# Oryza sativa Thioredoxin-like protein CITRX, chloroplastic (Os08g0378900)

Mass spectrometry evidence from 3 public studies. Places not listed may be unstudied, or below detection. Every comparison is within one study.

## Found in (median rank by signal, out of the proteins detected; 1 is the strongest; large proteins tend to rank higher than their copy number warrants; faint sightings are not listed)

- leaf [#1000 of 4500 (2 studies, 270 to 1700)]
- shoot [#2500 of 4300 (1 study)]
- shoot (Oryza sativa with Rhizoctonia solani) [#2500 of 4300 (1 study)]